Title: A0A140T8M7 – Protein Rpl23a-ps3 in Mus musculus

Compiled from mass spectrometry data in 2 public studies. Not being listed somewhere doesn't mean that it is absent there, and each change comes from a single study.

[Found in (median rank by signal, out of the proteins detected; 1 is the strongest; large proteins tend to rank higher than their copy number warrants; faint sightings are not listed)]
MH22a cells: #1100 of 6300 (1 study)

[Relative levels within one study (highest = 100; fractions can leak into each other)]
liver 100, kidney 57, brain 18

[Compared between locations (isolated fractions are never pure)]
kidney vs brain [Mus musculus]: 3.1x higher (n=2)
liver vs brain [Mus musculus]: 5.6x higher (n=2)